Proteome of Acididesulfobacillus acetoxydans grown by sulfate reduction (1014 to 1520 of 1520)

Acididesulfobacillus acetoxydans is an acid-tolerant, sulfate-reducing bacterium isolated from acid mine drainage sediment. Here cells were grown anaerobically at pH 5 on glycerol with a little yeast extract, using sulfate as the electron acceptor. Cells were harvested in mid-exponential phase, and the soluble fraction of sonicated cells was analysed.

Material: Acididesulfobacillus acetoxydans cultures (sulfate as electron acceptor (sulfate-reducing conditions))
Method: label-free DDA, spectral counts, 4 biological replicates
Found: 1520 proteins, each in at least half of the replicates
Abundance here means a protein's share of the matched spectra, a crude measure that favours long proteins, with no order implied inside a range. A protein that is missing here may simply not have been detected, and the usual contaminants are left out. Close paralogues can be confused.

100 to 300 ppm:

| gene name | description |
| --- | --- |
| accA | Acetyl-coenzyme A carboxylase carboxyl transferase subunit alpha |
| coaX | Type III pantothenate kinase |
| DEACI_0052 | (2R)-sulfolactate sulfo-lyase subunit beta |
| DEACI_0147 | Carbon monoxide dehydrogenase |
| DEACI_0181 | RNA polymerase sigma factor |
| DEACI_0230 | Biotin-lipoyl like |
| DEACI_0291 | RNA polymerase sigma factor 54 interaction domain protein |
| DEACI_0300 | CO dehydrogenase flavoprotein C-terminal domain |
| DEACI_0316 | Putative gluconeogenesis factor |
| DEACI_0356 | Glycerate 3-kinase |
| DEACI_0488 | Altronate oxidoreductase |
| DEACI_0489 | DNA-directed DNA polymerase |
| DEACI_0516 | Yabg protease sporulation-specific peptidase u57 bh0058 ortholog spore family b.subtilis |
| DEACI_0523 | Phosphoribosyl transferase domain protein |
| DEACI_0533 | MazG nucleotide pyrophosphohydrolase domain protein |
| DEACI_0541 | Phosphoprotein phosphatase |
| DEACI_0560 | Acyl-CoA dehydrogenase |
| DEACI_0573 | Glycoside hydrolase superfamily |
| DEACI_0617 | 5-formyltetrahydrofolate cyclo-ligase |
| DEACI_0812 | NAD(P)H:quinone oxidoreductase |
| DEACI_0890 | Regulatory protein DeoR |
| DEACI_0967 | serine-type D-Ala-D-Ala carboxypeptidase |
| DEACI_1001 | Ferredoxin |
| DEACI_1003 | YbbR protein |
| DEACI_1026 | 4Fe-4S binding domain protein |
| DEACI_1107 | HEPN domain |
| DEACI_1161 | Aminotransferase class-III |
| DEACI_1267 | Ribosomal RNA small subunit methyltransferase E |
| DEACI_1275 | HD/PDEase domain protein |
| DEACI_1292 | Catalytic LigB subunit of aromatic ring-opening dioxygenase |
| DEACI_1295 | Stage 0 sporulation protein A homolog |
| DEACI_1344 | Glutamate synthase, alpha subunit, C-terminal |
| DEACI_1350 | Uroporphyrinogen decarboxylase |
| DEACI_1386 | ABC transporter |
| DEACI_1451 | Monosaccharide ABC transporter substrate-binding protein, CUT2 |
| DEACI_1460 | Heterodisulfide reductase subunit A-like protein |
| DEACI_1494 | UPF0297 protein DEACI_1494 |
| DEACI_1555 | Acyl-ACP thioesterase |
| DEACI_1569 | Cobalamin (Vitamin B12)-binding domain protein |
| DEACI_1657 | Superfamilies 1 and 2 helicase C-terminal domain protein |
| DEACI_1753 | DNA protecting protein DprA |
| DEACI_1809 | asparaginase |
| DEACI_1827 | aminodeoxychorismate synthase |
| DEACI_1848 | Leu/Ile/Val-binding protein homolog 5 |
| DEACI_1852 | AAA-ATPase-like protein |
| DEACI_1894 | Uncharacterized protein |
| DEACI_1906 | Transcription regulator HTH, LysR |
| DEACI_1912 | RNA polymerase sigma factor 54 interaction domain protein |
| DEACI_1935 | Tetratricopeptide repeat protein |
| DEACI_1992 | Sugar isomerase (SIS) |
| DEACI_1996 | FmdE, Molybdenum formylmethanofuran dehydrogenase operon |
| DEACI_2085 | UDP-glucose 4-epimerase |
| DEACI_2105 | 2-oxoglutarate synthase subunit KorA |
| DEACI_2447 | Six-hairpin glycosidase |
| DEACI_2456 | Phosphate-specific transport system accessory protein PhoU |
| DEACI_2462 | Uncharacterized protein |
| DEACI_2477 | Methylmalonyl-CoA mutase |
| DEACI_2520 | histidine kinase |
| DEACI_2559 | HTH-type transcriptional activator CmpR |
| DEACI_2561 | RmlC-like jelly roll fold |
| DEACI_2923 | MCRA family |
| DEACI_3348 | Stage 0 sporulation protein A homolog |
| DEACI_3794 | Alanine racemase |
| glgC | Glucose-1-phosphate adenylyltransferase |
| hemA | Glutamyl-tRNA reductase |
| hisH | Imidazole glycerol phosphate synthase subunit HisH |
| nusB | Transcription antitermination protein NusB |
| panC | Pantothenate synthetase |
| pcp | Pyrrolidone-carboxylate peptidase |
| queC | 7-cyano-7-deazaguanine synthase |
| recF | DNA replication and repair protein RecF |
| ruvA | Holliday junction branch migration complex subunit RuvA |
| selD | Selenide, water dikinase |
| truB | tRNA pseudouridine synthase B |
| whiA | Probable cell division protein WhiA |
| xylA | Xylose isomerase |

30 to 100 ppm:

| gene | protein name |
| --- | --- |
| acpP | Acyl carrier protein |
| argB | Acetylglutamate kinase |
| argR | Arginine repressor |
| bipA | Large ribosomal subunit assembly factor BipA |
| cbiA | Cobyrinate a,c-diamide synthase |
| dacA | Diadenylate cyclase |
| dapB | 4-hydroxy-tetrahydrodipicolinate reductase |
| DEACI_0012 | DNA polymerase III subunit delta |
| DEACI_0017 | bis(5'-nucleosyl)-tetraphosphatase (symmetrical) |
| DEACI_0020 | Uncharacterized protein |
| DEACI_0033 | AMP-dependent synthetase/ligase |
| DEACI_0040 | DUF218 domain containing protein |
| DEACI_0048 | GntR bacterial regulatory protein HTH signature |
| DEACI_0057 | Penicillin binding protein transpeptidase domain |
| DEACI_0061 | Carbohydrate ABC transporter substrate-binding protein, CUT1 |
| DEACI_0075 | endopeptidase La |
| DEACI_0082 | ABC transporter |
| DEACI_0086 | Penicillin binding protein transpeptidase domain |
| DEACI_0087 | Cro/C1-type HTH domain protein |
| DEACI_0093 | Fic/DOC family |
| DEACI_0095 | Peptidase M28 |
| DEACI_0101 | Cobalamin (Vitamin B12)-binding domain protein |
| DEACI_0119 | Phosphatidylethanolamine N-methyltransferase |
| DEACI_0122 | HD/PDEase domain protein |
| DEACI_0140 | Type I phosphodiesterase / nucleotide pyrophosphatase |
| DEACI_0145 | Uncharacterized protein |
| DEACI_0149 | Cyclic di-GMP phosphodiesterase response regulator RpfG |
| DEACI_0152 | RNA pseudouridylate synthase |
| DEACI_0164 | Endoribonuclease L-PSP/chorismate mutase-like |
| DEACI_0166 | Uncharacterized protein |
| DEACI_0175 | 2',3'-cyclic-nucleotide 2'-phosphodiesterase/3'-nucleotidase |
| DEACI_0176 | histidine kinase |
| DEACI_0180 | Cell wall binding repeat 2-containing protein |
| DEACI_0183 | RelB antitoxin |
| DEACI_0188 | Uncharacterized protein |
| DEACI_0191 | Glycosyltransferase RgtA/B/C/D-like domain-containing protein |
| DEACI_0193 | Glycosyl transferase, family 1 |
| DEACI_0198 | ABC transporter |
| DEACI_0209 | Acetoacetate metabolism regulatory protein AtoC |
| DEACI_0211 | Flagella basal body rod protein |
| DEACI_0218 | Acyl-CoA N-acyltransferase |
| DEACI_0221 | VWA containing CoxE protein |
| DEACI_0229 | Drug resistance transporter EmrB/QacA subfamily |
| DEACI_0233 | Acriflavin resistance protein |
| DEACI_0236 | HTH-type transcriptional activator CmpR |
| DEACI_0237 | Endonuclease, Uma2 (Restriction endonuclease fold) |
| DEACI_0238 | HEPN |
| DEACI_0242 | Lytic transglycosylase catalytic |
| DEACI_0245 | Glycoside hydrolase superfamily |
| DEACI_0249 | Glycosyl transferase group 1 |
| DEACI_0252 | D-glucuronyl C5-epimerase domain protein |
| DEACI_0254 | O-antigen ligase-related protein |
| DEACI_0255 | Polysaccharide biosynthesis C-terminal domain protein |
| DEACI_0256 | Glycosyltransferase subfamily 4-like, N-terminal domain protein |
| DEACI_0267 | Flagellum-specific ATP synthase |
| DEACI_0268 | Flagellar assembly protein FliH/Type III secretion system HrpE |
| DEACI_0274 | Zinc- or iron-chelating domain containing protein |
| DEACI_0280 | Molybdopterin-binding domain of aldehyde dehydrogenase |
| DEACI_0282 | 2Fe-2S ferredoxin-type iron-sulfur binding domain protein |
| DEACI_0283 | Aerobic-type carbon monoxide dehydrogenase, middle subunit CoxM/CutM-like protein |
| DEACI_0284 | Major facilitator superfamily transporter |
| DEACI_0319 | Elongator protein 3/MiaB/NifB |
| DEACI_0322 | Uncharacterized protein |
| DEACI_0339 | Uncharacterized protein |
| DEACI_0342 | Prenyltransferase/squalene oxidase |
| DEACI_0343 | Anti-sigma factor N-terminus |
| DEACI_0348 | 4Fe-4S ferredoxin-type, iron-sulphur binding domain protein |
| DEACI_0352 | Glutamate N-acetyltransferase |
| DEACI_0362 | DNA-directed DNA polymerase |
| DEACI_0364 | dCMP deaminase |
| DEACI_0365 | Metallophosphoesterase |
| DEACI_0369 | Protein-tyrosine-phosphatase |
| DEACI_0377 | UPF0313 protein CPE1196 |
| DEACI_0387 | Type-4 uracil-DNA glycosylase |
| DEACI_0393 | Cytochrome b6 |
| DEACI_0402 | Molybdopterin oxidoreductase Fe4S4 domain protein |
| DEACI_0409 | Antitoxin of toxin-antitoxin, RelE / RelB, TA system |
| DEACI_0415 | Stage 0 sporulation protein A homolog |
| DEACI_0424 | Heptaprenyl diphosphate synthase component 2 |
| DEACI_0440 | DUF4446 family protein |
| DEACI_0448 | Membrane insertase OXA1/ALB3/YidC |
| DEACI_0469 | TIGR02677 family protein |
| DEACI_0470 | TIGR02678 family protein |
| DEACI_0480 | 1-deoxy-D-xylulose-5-phosphate synthase |
| DEACI_0484 | Antitoxin |
| DEACI_0492 | Carbohydrate kinase PfkB |
| DEACI_0494 | H(+)/Cl(-) exchange transporter ClcA |
| DEACI_0508 | 3D domain-containing protein |
| DEACI_0511 | AMP-binding enzyme C-terminal domain protein |
| DEACI_0512 | Peptidyl-prolyl cis-trans isomerase |
| DEACI_0518 | Lipoteichoic acid synthase-like |
| DEACI_0522 | FCD domain protein |
| DEACI_0545 | Glycosyl transferase 2 protein |
| DEACI_0546 | DUF6385 domain-containing protein |
| DEACI_0547 | Glycosyl transferase, family 1 |
| DEACI_0552 | Glycosyl transferase group 1 |
| DEACI_0586 | HTH-type transcriptional repressor PurR |
| DEACI_0588 | ABC transporter periplasmic binding domain protein |
| DEACI_0593 | ABC transporter periplasmic binding domain protein |
| DEACI_0594 | Bacterial extracellular solute-binding protein, family 5, conserved site |
| DEACI_0604 | Mosc domain protein |
| DEACI_0608 | Nitrogen regulatory protein P-II |
| DEACI_0611 | Collagenase-like protease |
| DEACI_0620 | Gcn5-related N-acetyltransferase (GNAT) domain protein |
| DEACI_0684 | Hydrolase, NUDIX |
| DEACI_0689 | Transcriptional regulator CtsR |
| DEACI_0695 | CarD-like/TRCF domain protein |
| DEACI_0705 | DUF948 domain-containing protein |
| DEACI_0717 | Cytochrome C oxidase, cbb3-type, subunit III |
| DEACI_0725 | RNA polymerase sigma-H factor |
| DEACI_0754 | Fructose-like permease IIC component 2 |
| DEACI_0761 | Oxidoreductase domain protein |
| DEACI_0794 | RNA polymerase sigma factor 54 interaction domain protein |
| DEACI_0807 | Alpha-1,4 glucan phosphorylase |
| DEACI_0811 | Amylopullulanase |
| DEACI_0835 | Acetoacetate metabolism regulatory protein AtoC |
| DEACI_0837 | Small GTP-binding protein |
| DEACI_0845 | ABC-1 domain protein |
| DEACI_0849 | ATP-dependent DNA helicase RecG |
| DEACI_0861 | Predicted metal-binding protein |
| DEACI_0863 | ABC transporter |
| DEACI_0869 | Homeodomain-like |
| DEACI_0871 | glutamate formimidoyltransferase |
| DEACI_0872 | Class II Aldolase and Adducin N-terminal domain protein |
| DEACI_0873 | Hut operon positive regulatory protein |
| DEACI_0875 | Helix_turn_helix multiple antibiotic resistance protein |
| DEACI_0892 | 3'-5' exoribonuclease YhaM |
| DEACI_0893 | Abasic site processing protein |
| DEACI_0896 | NADH-quinone oxidoreductase subunit M |
| DEACI_0897 | Antirepressor regulating drug resistance protein |
| DEACI_0901 | ABC transporter |
| DEACI_0914 | Transcriptional regulator Spx |
| DEACI_0918 | histidine kinase |
| DEACI_0922 | Protein QmcA |
| DEACI_0957 | ABC transporter |
| DEACI_0966 | Glycoside hydrolase/deacetylase, beta/alpha-barrel |
| DEACI_0982 | Phosphate-binding protein |
| DEACI_0988 | Glucose-1-phosphate adenylyltransferase |
| DEACI_0990 | dTDP-4-dehydrorhamnose reductase |
| DEACI_0999 | Stage 0 sporulation protein A homolog |
| DEACI_1004 | FAD dependent oxidoreductase |
| DEACI_1007 | CheY-like superfamily |
| DEACI_1022 | Transport permease protein |
| DEACI_1024 | EXLDI protein |
| DEACI_1030 | ResB protein |
| DEACI_1034 | HTH ArsR-type DNA-binding domain protein |
| DEACI_1058 | Copper-exporting P-type ATPase |
| DEACI_1066 | L-methionine gamma-lyase |
| DEACI_1093 | 4Fe-4S ferredoxin iron-sulfur binding domain protein |
| DEACI_1109 | Patatin/Phospholipase A2-related protein |
| DEACI_1122 | NAD dependent epimerase/dehydratase family |
| DEACI_1137 | Arginine utilization regulatory protein RocR |
| DEACI_1138 | Trimethylamine methyltransferase MttB |
| DEACI_1140 | Trimethylamine methyltransferase MttB1 |
| DEACI_1146 | Quaternary amine transport ATP-binding protein |
| DEACI_1159 | methylmalonate-semialdehyde dehydrogenase (CoA acylating) |
| DEACI_1239 | Transposase |
| DEACI_1271 | Methyltetrahydrofolate:corrinoid/iron-sulfur protein methyltransferase |
| DEACI_1274 | PhoH-like protein |
| DEACI_1277 | Metallo-dependent phosphatase-like |
| DEACI_1284 | FAD dependent oxidoreductase |
| DEACI_1287 | Putative pyruvate, phosphate dikinase regulatory protein |
| DEACI_1290 | DGTPase |
| DEACI_1294 | histidine kinase |
| DEACI_1313 | Cro/C1-type HTH domain profile |
| DEACI_1315 | Uncharacterized protein |
| DEACI_1320 | propanoyl-CoA C-acyltransferase |
| DEACI_1323 | ABC transporter |
| DEACI_1325 | Predicted RNA-binding protein |
| DEACI_1332 | Uncharacterized protein |
| DEACI_1333 | Fe-S oxidoreductase |
| DEACI_1334 | Uncharacterized protein |
| DEACI_1337 | Glycoside hydrolase 18 |
| DEACI_1352 | Cobalamin (Vitamin B12)-binding domain protein |
| DEACI_1356 | Methyltransferase |
| DEACI_1358 | 5-methylthioadenosine/S-adenosylhomocysteine deaminase |
| DEACI_1360 | Peptidase M20 |
| DEACI_1361 | Aldehyde oxidase and xanthine dehydrogenase, a/b hammerhead domain protein |
| DEACI_1364 | Aldehyde oxidase and xanthine dehydrogenase, a/b hammerhead domain protein |
| DEACI_1380 | Isoaspartyl dipeptidase |
| DEACI_1393 | Diguanylate cyclase (GGDEF) domain protein |
| DEACI_1405 | acetate--CoA ligase |
| DEACI_1438 | Formylmethanofuran dehydrogenase subunit E |
| DEACI_1448 | Arabinose metabolism transcriptional repressor |
| DEACI_1456 | Aldose 1-/Glucose-6-phosphate 1-epimerase |
| DEACI_1458 | cysteine desulfurase |
| DEACI_1464 | HTH-type transcriptional regulatory protein TyrR |
| DEACI_1475 | 4Fe-4S ferredoxin-type, iron-sulphur binding domain protein |
| DEACI_1495 | Deoxyribonucleoside regulator |
| DEACI_1503 | Uncharacterized protein |
| DEACI_1509 | DUF4391 domain-containing protein |
| DEACI_1513 | Tfp pilus assembly protein, ATPase PilM |
| DEACI_1528 | HAD phosphatase, IIIA |
| DEACI_1536 | Type II secretion system protein E |
| DEACI_1538 | L-galactonate transporter |
| DEACI_1543 | LysM domain protein |
| DEACI_1546 | HEAT repeat protein |
| DEACI_1560 | DeoR-type HTH domain protein |
| DEACI_1563 | NlpC/P60 family |
| DEACI_1567 | cysteine-S-conjugate beta-lyase |
| DEACI_1572 | Molybdopterin molybdenumtransferase |
| DEACI_1579 | AMP-dependent synthetase/ligase |
| DEACI_1583 | Benzoate transport protein |
| DEACI_1593 | Carbamoyltransferase |
| DEACI_1596 | 2Fe-2S ferredoxin-type iron-sulfur binding domain protein |
| DEACI_1603 | AMP-dependent synthetase/ligase |
| DEACI_1608 | Methyl-accepting chemotaxis (MCP) signaling domain protein |
| DEACI_1609 | PucR C-terminal helix-turn-helix domain protein |
| DEACI_1610 | Nif-specific regulatory protein |
| DEACI_1617 | Methyltetrahydrofolate:corrinoid/iron-sulfur protein methyltransferase |
| DEACI_1618 | Methyltransferase |
| DEACI_1628 | Cysteine-rich secretory protein family |
| DEACI_1641 | ATPase associated with various cellular activities AAA 3 |
| DEACI_1649 | Stage 0 sporulation protein A homolog |
| DEACI_1651 | 5-formyltetrahydrofolate cyclo-ligase-like domain protein |
| DEACI_1694 | Transcriptional regulator Spx |
| DEACI_1711 | Plasmid pRiA4b ORF-3 protein |
| DEACI_1720 | 4Fe-4S ferredoxin-type, iron-sulphur binding domain protein |
| DEACI_1731 | Pyridoxal 5'-phosphate synthase |
| DEACI_1732 | Yijf periplasmic ecs4873 cc1379 signal domain pm0035 |
| DEACI_1743 | Hexuronate transporter |
| DEACI_1775 | Acyl-CoA dehydrogenase member 9, mitochondrial |
| DEACI_1778 | Indolepyruvate oxidoreductase subunit IorB |
| DEACI_1793 | 4-hydroxybenzoyl-CoA reductase subunit alpha |
| DEACI_1796 | HTH-type transcriptional regulatory protein TyrR |
| DEACI_1825 | Antibiotic biosynthesis monooxygenase |
| DEACI_1834 | Prokaryotic membrane lipoprotein lipid attachment site profile |
| DEACI_1854 | AMP-dependent synthetase/ligase |
| DEACI_1865 | 3-hydroxy-3-methylglutaryl CoA synthase |
| DEACI_1873 | AMP-dependent synthetase/ligase |
| DEACI_1874 | 3-hydroxybutyryl-CoA dehydrogenase |
| DEACI_1877 | AsnC-type helix-turn-helix domain protein |
| DEACI_1880 | Zinc finger SWIM-type profile |
| DEACI_1885 | Acyl-CoA dehydrogenase/oxidase C-terminal |
| DEACI_1891 | Glycoside hydrolase/deacetylase, beta/alpha-barrel |
| DEACI_1899 | Uncharacterized protein |
| DEACI_1903 | Metallo-beta-lactamase superfamily |
| DEACI_1904 | DedA protein |
| DEACI_1911 | Actin-like ATPase involved in cell division |
| DEACI_1926 | Uncharacterized protein |
| DEACI_1929 | M42 glutamyl aminopeptidase protein |
| DEACI_1947 | Acetoacetate metabolism regulatory protein AtoC |
| DEACI_1964 | Epoxyqueuosine reductase QueG |
| DEACI_1968 | Nucleoside phosphorylase domain protein |
| DEACI_1973 | Bacterial regulatory s, gntR protein |
| DEACI_1977 | L-rhamnose isomerase |
| DEACI_1983 | Aldehyde dehydrogenase family |
| DEACI_1997 | Sporulation protein YtfJ (Spore_YtfJ) |
| DEACI_2005 | PRD domain protein |
| DEACI_2012 | Bacterial group 1 Ig-like protein |
| DEACI_2016 | Phosphatidylethanolamine N-methyltransferase |
| DEACI_2017 | Helix_turn_helix multiple antibiotic resistance protein |
| DEACI_2019 | ABC transporter |
| DEACI_2035 | Methyltransferase domain protein |
| DEACI_2045 | OmpA protein |
| DEACI_2048 | FlgN protein |
| DEACI_2061 | Uroporphyrinogen decarboxylase |
| DEACI_2075 | Animal peptidoglycan recognition proteins homologous to Bacteriophage T3 lysozyme |
| DEACI_2076 | 3-keto-5-aminohexanoate cleavage enzyme |
| DEACI_2084 | DNA-directed DNA polymerase |
| DEACI_2094 | UDP-glucose 6-dehydrogenase |
| DEACI_2114 | Winged helix-turn-helix DNA-binding domain protein |
| DEACI_2117 | NIF system FeS cluster assembly, NifU, N-terminal |
| DEACI_2147 | Integrase |
| DEACI_2162 | Transposase, IS4-like |
| DEACI_2330 | Collagen triple helix repeat protein |
| DEACI_2348 | Sporulation stage II protein D, amidase enhancer LytB N-terminal |
| DEACI_2363 | Polysaccharide deacetylase |
| DEACI_2377 | Coproporphyrinogen dehydrogenase HemZ |
| DEACI_2390 | ABC-type Fe3+ transport system, periplasmic component |
| DEACI_2397 | MOSC domain |
| DEACI_2404 | Cobalamin (Vitamin B12)-binding domain protein |
| DEACI_2408 | Geranylgeranyl pyrophosphate synthase |
| DEACI_2413 | MttA/Hcf106 family |
| DEACI_2414 | Heptaprenyl diphosphate synthase component 2 |
| DEACI_2434 | NMT1/THI5 like protein |
| DEACI_2438 | Peptidase M20 |
| DEACI_2443 | L-lysine 2,3-aminomutase |
| DEACI_2450 | Cupin domain protein |
| DEACI_2472 | DUF4349 domain-containing protein |
| DEACI_2474 | Na+/solute symporter |
| DEACI_2475 | ATP-dependent helicase/deoxyribonuclease subunit B |
| DEACI_2476 | HTH-type transcriptional regulatory protein TyrR |
| DEACI_2479 | Major facilitator super MFS 1 |
| DEACI_2487 | Uncharacterized protein |
| DEACI_2495 | Helix_turn_helix multiple antibiotic resistance protein |
| DEACI_2517 | Acid phosphatase/vanadium-dependent haloperoxidase related protein |
| DEACI_2521 | 16S/23S rRNA (Cytidine-2'-O)-methyltransferase TlyA |
| DEACI_2526 | Stage IV sporulation protein B |
| DEACI_2528 | RNA polymerase sigma factor 54 interaction domain protein |
| DEACI_2529 | Succinate dehydrogenase cytochrome b558 subunit |
| DEACI_2532 | P-loop containing nucleoside triphosphate hydrolase |
| DEACI_2539 | UPF0182 protein DEACI_2539 |
| DEACI_2549 | Peptidase S54, rhomboid domain protein |
| DEACI_2554 | histidine kinase |
| DEACI_2557 | Amino acid/polyamine transporter I |
| DEACI_2565 | DUF1847 domain-containing protein |
| DEACI_2569 | AAA ATPase central domain protein |
| DEACI_2577 | Pseudouridine synthase |
| DEACI_2578 | Cobalt-precorrin 6A reductase |
| DEACI_2581 | 4Fe-4S ferredoxin iron-sulfur binding domain protein |
| DEACI_2582 | HI0933 protein |
| DEACI_2585 | Aminotransferase |
| DEACI_2593 | Lactose phosphotransferase system repressor |
| DEACI_2594 | Phospholipase C/D |
| DEACI_2605 | Histone deacetylase 14 |
| DEACI_2608 | UPF0735 ACT domain-containing protein DEACI_2608 |
| DEACI_2610 | Antitoxin |
| DEACI_2618 | Aldehyde oxidase and xanthine dehydrogenase, a/b hammerhead domain protein |
| DEACI_2621 | Citrate lyase alpha chain |
| DEACI_2622 | Citrate lyase beta subunit-like |
| DEACI_2641 | 3-oxoacyl-[acyl-carrier-protein] synthase 2 |
| DEACI_2645 | ABC-type metal ion transporter, periplasmic subunit |
| DEACI_2650 | Proton/sulfate cotransporter 2 |
| DEACI_2782 | Bacterial periplasmic spermidine/putrescine-binding protein |
| DEACI_2798 | CO dehydrogenase flavoprotein-like, FAD-binding, subdomain 2 |
| DEACI_2803 | FAD dependent oxidoreductase |
| DEACI_2810 | Cobalamin (Vitamin B12)-binding domain protein |
| DEACI_2811 | S-adenosyl-L-methionine-dependent methyltransferase |
| DEACI_2837 | Binding-protein-dependent transport system inner membrane component |
| DEACI_2841 | Conserved protein |
| DEACI_2863 | Protein involved in formate dehydrogenase formation |
| DEACI_2868 | HAMP domain protein |
| DEACI_2881 | Transcriptional regulator, AbrB domain protein |
| DEACI_2882 | Addiction module toxin, Txe/YoeB |
| DEACI_2920 | Stage 0 sporulation protein A homolog |
| DEACI_2922 | Uncharacterized protein |
| DEACI_2924 | Bacterial regulatory proteins, tetR family |
| DEACI_3091 | PTS system, Lactose/Cellobiose specific IIB subunit |
| DEACI_3293 | Carbohydrate kinase PfkB |
| DEACI_3302 | Xylose isomerase domain-containing protein TIM barrel |
| DEACI_3311 | Uroporphyrinogen decarboxylase |
| DEACI_3317 | Oxidoreductase family, NAD-binding Rossmann fold |
| DEACI_3333 | Bacterial regulatory proteins, tetR family |
| DEACI_3336 | Aldehyde ferredoxin oxidoreductase, domain 2 |
| DEACI_3338 | DUF2442 domain-containing protein |
| DEACI_3345 | Competence protein ComM |
| DEACI_3346 | histidine kinase |
| DEACI_3351 | B-box zinc finger |
| DEACI_3355 | 6-phosphogluconate dehydrogenase, decarboxylating |
| DEACI_3464 | Phosphocarrier protein HPr |
| DEACI_3471 | 4-hydroxybutyrate coenzyme A transferase |
| DEACI_3490 | Aldehyde dehydrogenase family |
| DEACI_3679 | Pyruvate kinase |
| DEACI_3789 | ABC transporter |
| DEACI_4018 | Chemotaxis receptor methyltransferase CheR, N-terminal |
| DEACI_4025 | Sulphite reductase, subunit A |
| DEACI_4027 | Sulfite reductase (NADPH) |
| DEACI_4029 | Homeodomain-like |
| DEACI_4043 | Beta-lactamase superfamily domain protein |
| DEACI_4105 | Aldolase-type TIM barrel |
| DEACI_4152 | Uncharacterized protein conserved in bacteria (DUF2179) |
| deoC | Deoxyribose-phosphate aldolase |
| deoD | Purine nucleoside phosphorylase DeoD-type |
| dinG | 3'-5' exonuclease DinG |
| dnaA | Chromosomal replication initiator protein DnaA |
| dnaG | DNA primase |
| dtd | D-aminoacyl-tRNA deacylase |
| eno | Enolase |
| fabZ | 3-hydroxyacyl-[acyl-carrier-protein] dehydratase FabZ |
| galK | Galactokinase |
| glgB | 1,4-alpha-glucan branching enzyme GlgB |
| gpr | Germination protease |
| hfq | RNA-binding protein Hfq |
| hrcA | Heat-inducible transcription repressor HrcA |
| ispG | 4-hydroxy-3-methylbut-2-en-1-yl diphosphate synthase (flavodoxin) |
| lysA | Diaminopimelate decarboxylase |
| menG | Demethylmenaquinone methyltransferase |
| mnmA | tRNA-specific 2-thiouridylase MnmA |
| murQ | N-acetylmuramic acid 6-phosphate etherase |
| mutL | DNA mismatch repair protein MutL |
| nrdR | Transcriptional repressor NrdR |
| nuoA | NADH-quinone oxidoreductase subunit A |
| panD | Aspartate 1-decarboxylase |
| plsY | Glycerol-3-phosphate acyltransferase |
| polC | DNA polymerase III PolC-type |
| prfB | Peptide chain release factor 2 |
| priA | Replication restart protein PriA |
| prmA | Ribosomal protein L11 methyltransferase |
| purE | N5-carboxyaminoimidazole ribonucleotide mutase |
| pxpA | 5-oxoprolinase subunit A |
| pyrE | Orotate phosphoribosyltransferase |
| recR | Recombination protein RecR |
| rimP | Ribosome maturation factor RimP |
| rnpA | Ribonuclease P protein component |
| rpmD | Large ribosomal subunit protein uL30 |
| rqcP | RQC P-site tRNA stabilizing factor |
| scpB | Segregation and condensation protein B |
| secE | Protein translocase subunit SecE |
| selA | L-seryl-tRNA(Sec) selenium transferase |
| sigI | RNA polymerase sigma factor SigI |
| smpB | SsrA-binding protein |
| surE | 5'-nucleotidase SurE |
| thiC | Phosphomethylpyrimidine synthase |
| thiG | Thiazole synthase |
| tsaD | tRNA N6-adenosine threonylcarbamoyltransferase |
| uvrC | UvrABC system protein C |

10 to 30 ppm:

| symbol | name |
| --- | --- |
| birA | Bifunctional ligase/repressor BirA |
| DEACI_0014 | Competence protein ComEA helix-hairpin-helix repeat region |
| DEACI_0205 | LacI-type HTH domain protein |
| DEACI_0355 | Bacterial regulatory proteins, tetR family |
| DEACI_0380 | ACT domain-containing protein |
| DEACI_0986 | Phosphate-specific transport system accessory protein PhoU |
| DEACI_1033 | Galactose-1-phosphate uridylyltransferase-like protein |
| DEACI_1089 | Endonuclease, Uma2 (Restriction endonuclease fold) |
| DEACI_1121 | GDP-mannose-dependent alpha-mannosyltransferase |
| DEACI_1156 | NTF2-like domain protein |
| DEACI_1368 | Glycine betaine/carnitine/choline-binding protein OpuCC |
| DEACI_1636 | Nitroreductase |
| DEACI_1653 | Haloacid dehalogenase domain protein hydrolase |
| DEACI_1689 | Transcobalamin-like C-terminal domain-containing protein |
| DEACI_1970 | Respiratory-chain NADH dehydrogenase 51 Kd subunit |
| DEACI_1974 | DNA-directed DNA polymerase |
| DEACI_1988 | Alpha/Beta hydrolase fold |
| DEACI_2066 | MarR family |
| DEACI_2095 | GDSL-like Lipase/Acylhydrolase family |
| DEACI_2444 | Arginine utilization regulatory protein RocR |
| DEACI_2486 | Aspartokinase |
| DEACI_2574 | Precorrin-2 C(20)-methyltransferase domain protein |
| DEACI_2867 | Formate dehydrogenase subunit alpha |
| DEACI_2888 | Stage 0 sporulation protein A homolog |
| DEACI_2915 | Gcn5-related N-acetyltransferase (GNAT) domain protein |
| DEACI_2983 | Uncharacterized protein |
| DEACI_3294 | 2-dehydro-3-deoxy-phosphogluconate aldolase |
| DEACI_3332 | Transposase |
| DEACI_3334 | Formate acetyltransferase 2 |
| DEACI_4052 | Magnesium chelatase/cobaltochelatase |
| pyrD | Dihydroorotate dehydrogenase |
| rsmI | Ribosomal RNA small subunit methyltransferase I |
| sepF | Cell division protein SepF |
| xerD | Tyrosine recombinase XerD |